# Proteome of wild-type Bacillus subtilis 168 cells in late exponential growth in LB [1-198 of 1388]

Wild-type Bacillus subtilis strain 168 was grown in LB at 37 °C and harvested in late exponential phase (OD600 about 1), and whole-cell lysates were analysed by label-free proteomics. At this stage the cells are still growing quickly and are about to enter the transition into stationary phase.

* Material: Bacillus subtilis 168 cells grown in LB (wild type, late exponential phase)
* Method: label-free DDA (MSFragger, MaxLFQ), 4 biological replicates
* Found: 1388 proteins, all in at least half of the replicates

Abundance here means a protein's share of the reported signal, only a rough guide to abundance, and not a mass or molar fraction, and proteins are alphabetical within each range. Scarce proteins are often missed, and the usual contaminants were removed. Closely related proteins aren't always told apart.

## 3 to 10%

| gene name | protein name |
| --- | --- |
| rpsS | Small ribosomal subunit protein uS19 |

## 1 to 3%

| gene | description |
| --- | --- |
| fbaA | Probable fructose-bisphosphate aldolase |
| hbs | DNA-binding protein HU 1 |
| pdhC | Dihydrolipoyllysine-residue acetyltransferase component of pyruvate dehydrogenase complex |
| rplB | Large ribosomal subunit protein uL2 |
| rplE | Large ribosomal subunit protein uL5 |
| rplF | Large ribosomal subunit protein uL6 |
| rplK | Large ribosomal subunit protein uL11 |
| rplQ | Large ribosomal subunit protein bL17 |
| rplW | Large ribosomal subunit protein uL23 |
| rplX | Large ribosomal subunit protein uL24 |
| rpmA | Large ribosomal subunit protein bL27 |
| rpmC | Large ribosomal subunit protein uL29 |
| rpsC | Small ribosomal subunit protein uS3 |
| rpsD | Small ribosomal subunit protein uS4 |
| rpsE | Small ribosomal subunit protein uS5 |
| rpsG | Small ribosomal subunit protein uS7 |
| rpsI | Small ribosomal subunit protein uS9 |
| rpsJ | Small ribosomal subunit protein uS10 |
| rpsM | Small ribosomal subunit protein uS13 |
| rpsO | Small ribosomal subunit protein uS15 |
| rpsP | Small ribosomal subunit protein bS16 |
| rpsU | Small ribosomal subunit protein bS21 |
| tuf | Elongation factor Tu |

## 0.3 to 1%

| gene | protein name |
| --- | --- |
| abh | Putative transition state regulator Abh |
| abrB | Transition state regulatory protein AbrB |
| frr | Ribosome-recycling factor |
| fusA | Elongation factor G |
| gapA | Glyceraldehyde-3-phosphate dehydrogenase 1 |
| gtaB | UTP--glucose-1-phosphate uridylyltransferase |
| icd | Isocitrate dehydrogenase [NADP] |
| infA | Translation initiation factor IF-1 |
| odhB | Dihydrolipoyllysine-residue succinyltransferase component of 2-oxoglutarate dehydrogenase complex |
| pdhA | Pyruvate dehydrogenase E1 component subunit alpha |
| pdhD | Dihydrolipoyl dehydrogenase |
| pgk | Phosphoglycerate kinase |
| pta | Phosphate acetyltransferase |
| ptsH | Phosphocarrier protein HPr |
| rplA | Large ribosomal subunit protein uL1 |
| rplC | Large ribosomal subunit protein uL3 |
| rplD | Large ribosomal subunit protein uL4 |
| rplJ | Large ribosomal subunit protein uL10 |
| rplM | Large ribosomal subunit protein uL13 |
| rplN | Large ribosomal subunit protein uL14 |
| rplO | Large ribosomal subunit protein uL15 |
| rplP | Large ribosomal subunit protein uL16 |
| rplR | Large ribosomal subunit protein uL18 |
| rplS | Large ribosomal subunit protein bL19 |
| rplT | Large ribosomal subunit protein bL20 |
| rplU | Large ribosomal subunit protein bL21 |
| rplV | Large ribosomal subunit protein uL22 |
| rpmB | Large ribosomal subunit protein bL28 |
| rpmE | Large ribosomal subunit protein bL31 |
| rpmGA | Large ribosomal subunit protein bL33A |
| rpmI | Large ribosomal subunit protein bL35 |
| rpmJ | Large ribosomal subunit protein bL36 |
| rpsB | Small ribosomal subunit protein uS2 |
| rpsF | Small ribosomal subunit protein bS6 |
| rpsH | Small ribosomal subunit protein uS8 |
| rpsK | Small ribosomal subunit protein uS11 |
| rpsL | Small ribosomal subunit protein uS12 |
| rpsQ | Small ribosomal subunit protein uS17 |
| rpsT | Small ribosomal subunit protein bS20 |
| sodA | Superoxide dismutase [Mn] |
| tal | Transaldolase |
| tpiA | Triosephosphate isomerase |
| tsf | Elongation factor Ts |
| ykpB | Uncharacterized oxidoreductase YkpB |
| yqgA | Cell wall-binding protein YqgA |
| yqjY | Uncharacterized protein YqjY |
| yugI | General stress protein 13 |

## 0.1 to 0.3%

| symbol | description |
| --- | --- |
| ackA | Acetate kinase |
| ald | Alanine dehydrogenase |
| asd | Aspartate-semialdehyde dehydrogenase |
| aspB | Aspartate aminotransferase |
| atpA | ATP synthase subunit alpha |
| atpD | ATP synthase subunit beta |
| atpF | ATP synthase subunit b |
| atpH | ATP synthase subunit delta |
| bdhA | (R,R)-butanediol dehydrogenase |
| citB | Aconitate hydratase A |
| clpP | ATP-dependent Clp protease proteolytic subunit |
| codY | Global transcriptional regulator CodY |
| cshA | DEAD-box ATP-dependent RNA helicase CshA |
| cspB | Cold shock protein CspB |
| cysK | Cysteine synthase |
| dapH | 2,3,4,5-tetrahydropyridine-2,6-dicarboxylate N-acetyltransferase |
| deoD | Purine nucleoside phosphorylase DeoD-type |
| dnaK | Chaperone protein DnaK |
| eno | Enolase |
| ftsZ | Cell division protein FtsZ |
| fumC | Fumarate hydratase class II |
| glnA | Glutamine synthetase |
| gltX | Glutamate--tRNA ligase |
| glyA | Serine hydroxymethyltransferase |
| gndA | 6-phosphogluconate dehydrogenase, NADP(+)-dependent, decarboxylating |
| gpsB | Cell cycle protein GpsB |
| groEL | Chaperonin GroEL |
| groES | Co-chaperonin GroES |
| guaA | GMP synthase [glutamine-hydrolyzing] |
| guaB | Inosine-5'-monophosphate dehydrogenase |
| hag | Flagellin |
| infC | Translation initiation factor IF-3 |
| mbl | Cell shape-determining protein Mbl |
| mdh | Malate dehydrogenase |
| metK | S-adenosylmethionine synthase |
| metQ | Methionine-binding lipoprotein MetQ |
| mtnK | Methylthioribose kinase |
| murAA | UDP-N-acetylglucosamine 1-carboxyvinyltransferase 1 |
| ndk | Nucleoside diphosphate kinase |
| nusG | Transcription termination/antitermination protein NusG |
| odhA | 2-oxoglutarate dehydrogenase E1 component |
| pdhB | Pyruvate dehydrogenase E1 component subunit beta |
| pdxS | Pyridoxal 5'-phosphate synthase subunit PdxS |
| pfkA | ATP-dependent 6-phosphofructokinase |
| pgi | Glucose-6-phosphate isomerase |
| pgl | 6-phosphogluconolactonase |
| pnp | Polyribonucleotide nucleotidyltransferase |
| prs | Ribose-phosphate pyrophosphokinase |
| prsA | Foldase protein PrsA |
| pyk | Pyruvate kinase |
| pyrAA | Carbamoyl phosphate synthase pyrimidine-specific small chain |
| pyrAB | Carbamoyl phosphate synthase pyrimidine-specific large chain |
| pyrC | Dihydroorotase |
| pyrE | Orotate phosphoribosyltransferase |
| pyrG | CTP synthase |
| pyrH | Uridylate kinase |
| rbsB | Ribose import binding protein RbsB |
| rok | Repressor Rok |
| rplI | Large ribosomal subunit protein bL9 |
| rplL | Large ribosomal subunit protein bL12 |
| rpmD | Large ribosomal subunit protein uL30 |
| rpoA | DNA-directed RNA polymerase subunit alpha |
| rpoB | DNA-directed RNA polymerase subunit beta |
| rpoC | DNA-directed RNA polymerase subunit beta' |
| rpsR | Small ribosomal subunit protein bS18 |
| sdhA | Succinate dehydrogenase flavoprotein subunit |
| srfAB | Surfactin synthase subunit 2 |
| sucC | Succinate--CoA ligase [ADP-forming] subunit beta |
| sucD | Succinate--CoA ligase [ADP-forming] subunit alpha |
| sufB | Iron-sulfur cluster assembly protein SufB |
| sufC | Vegetative protein 296 |
| sufD | Iron-sulfur cluster assembly protein SufD |
| tkt | Transketolase |
| upp | Uracil phosphoribosyltransferase |
| wapI | Immunity protein WapI |
| yabR | Uncharacterized protein YabR |
| yjlD | NADH dehydrogenase-like protein YjlD |
| ykaA | UPF0111 protein YkaA |
| yvgN | Glyoxal reductase |
| yxkC | Uncharacterized protein YxkC |

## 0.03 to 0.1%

| gene name | protein name |
| --- | --- |
| ansB | Aspartate ammonia-lyase |
| asnS | Asparagine--tRNA ligase |
| atpC | ATP synthase epsilon chain |
| azoR1 | FMN-dependent NADH:quinone oxidoreductase 1 |
| bipA | Large ribosomal subunit assembly factor BipA |
| citZ | Citrate synthase 2 |
| clpX | ATP-dependent Clp protease ATP-binding subunit ClpX |
| dacA | D-alanyl-D-alanine carboxypeptidase DacA |
| deoC | Deoxyribose-phosphate aldolase |
| divIVA | Septum site-determining protein DivIVA |
| dltA | D-alanine--D-alanyl carrier protein ligase |
| drm | Phosphopentomutase |
| efp | Elongation factor P |
| fabI | Enoyl-[acyl-carrier-protein] reductase [NADH] FabI |
| glmU | Bifunctional protein GlmU |
| glpD | Aerobic glycerol-3-phosphate dehydrogenase |
| gpmI | 2,3-bisphosphoglycerate-independent phosphoglycerate mutase |
| gudB | Cryptic catabolic NAD-specific glutamate dehydrogenase GudB |
| hit | Protein hit |
| infB | Translation initiation factor IF-2 |
| lutB | Lactate utilization protein B |
| lutC | Lactate utilization protein C |
| menB | 1,4-dihydroxy-2-naphthoyl-CoA synthase |
| mleA | NAD-dependent malic enzyme 1 |
| mreB | Cell shape-determining protein MreB |
| nadE | NH(3)-dependent NAD(+) synthetase |
| oppA | Oligopeptide-binding protein OppA |
| pcrA | ATP-dependent DNA helicase PcrA |
| ptsI | Phosphoenolpyruvate-protein phosphotransferase |
| purA | Adenylosuccinate synthetase |
| pyrR | Bifunctional protein PyrR |
| rpoZ | DNA-directed RNA polymerase subunit omega |
| sdhB | Succinate dehydrogenase iron-sulfur subunit |
| speE | Polyamine aminopropyltransferase |
| spo0M | Sporulation-control protein spo0M |
| ssbA | Single-stranded DNA-binding protein A |
| treA | Trehalose-6-phosphate hydrolase |
| yfiY | Probable siderophore-binding lipoprotein YfiY |
| yjcG | Putative phosphoesterase YjcG |
| yjoA | Uncharacterized protein YjoA |
| yneF | UPF0154 protein YneF |
| yodC | Putative NAD(P)H nitroreductase YodC |
| ypfD | Small ribosomal subunit protein bS1 homolog |
| yqeY | Uncharacterized protein YqeY |
| yrbF | Sec translocon accessory complex subunit YrbF |
| yumC | Ferredoxin--NADP reductase 2 |
| yvyD | Ribosome hibernation promotion factor |

Ribosomal proteins of both subunits dominate the top of the list, with elongation factors Tu and Ts, the nucleoid protein HU and glycolytic enzymes such as fructose-bisphosphate aldolase and GAPDH close behind, as expected for fast-growing bacteria. Pyruvate dehydrogenase subunits (pdhA, pdhC) are also among the most abundant proteins.